SERBP1, HABP4_PAI-RBP1 domain-containing protein, Gallus gallus

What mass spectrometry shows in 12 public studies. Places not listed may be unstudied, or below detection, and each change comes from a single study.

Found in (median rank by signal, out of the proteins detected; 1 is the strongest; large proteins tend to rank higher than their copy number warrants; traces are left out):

midbrain | no. 120 of 5800 (1 study)
DT40 cells | no. 220 of 5100 (2 studies, 190 to 240)
bursa of Fabricius (Gallus gallus with Reticuloendotheliosis virus) | no. 340 of 5600 (1 study)
brain | no. 400 of 6300 (1 study)
liver | no. 550 of 3300 (2 studies, 450 to 640)
embryonic fibroblasts | no. 670 of 2300 (1 study)
skeletal muscle | no. 540 of 1000 (1 study)
breast muscle | no. 610 of 1300 (1 study)
chondrogenic micromass culture | no. 4100 of 5900 (1 study)

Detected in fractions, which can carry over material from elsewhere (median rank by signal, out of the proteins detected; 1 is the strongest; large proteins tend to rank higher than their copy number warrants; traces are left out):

DT40 cells, chromatin | no. 1100 of 4200 (1 study)

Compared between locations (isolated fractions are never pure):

migrasomes (trypsin) vs cell body [Gallus gallus embryo cells]: 1.9x higher (n=2)

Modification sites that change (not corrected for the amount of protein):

S25 phosphorylation (F1NYE5): cold storage at 16 °C for 1 day vs fresh [chicken embryos (blastoderm)]: 1.4x lower (n=3)
S25 phosphorylation (F1NYE5): diapause (cold storage at 16 °C for about a week) vs fresh [chicken embryos (blastoderm)]: 2x lower (n=3)
S25 phosphorylation (F1NYE5): 4 h incubation at 37.8 °C vs diapause [chicken embryos (blastoderm)]: 1.8x higher (n=3)
S333 phosphorylation (F1NYE5): diapause (cold storage at 16 °C for about a week) vs fresh [chicken embryos (blastoderm)]: 1.6x higher (n=3)
S333 phosphorylation (F1NYE5): 4 h incubation at 37.8 °C vs diapause [chicken embryos (blastoderm)]: 2.2x lower (n=3)